== Lipid changes in human Huh7 hepatocellular carcinoma cells after cabozantinib treatment ==

Huh7 liver cancer cells were exposed to cabozantinib for 24 hours and their lipids compared with those of untreated cells by positive-mode reversed-phase LC-MS. Cabozantinib is an oral multikinase inhibitor that blocks receptor tyrosine kinases such as MET, VEGFR2 and AXL and is used to treat advanced hepatocellular carcinoma.

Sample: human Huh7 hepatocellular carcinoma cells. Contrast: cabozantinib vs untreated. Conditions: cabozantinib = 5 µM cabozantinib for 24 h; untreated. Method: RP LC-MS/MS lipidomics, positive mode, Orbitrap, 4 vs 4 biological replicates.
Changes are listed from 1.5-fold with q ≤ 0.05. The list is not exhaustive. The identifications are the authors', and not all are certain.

Of 35 compounds tested, 2 were higher and none lower in “cabozantinib” than in “untreated”.

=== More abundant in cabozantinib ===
• TG 18:1_22:6_22:6  4-fold, 4/4 agree
• LPC 20:0  2.7-fold, 4/4 agree

Two species rise: a triglyceride carrying two docosahexaenoic (22:6) chains and the saturated lysophosphatidylcholine LPC 20:0.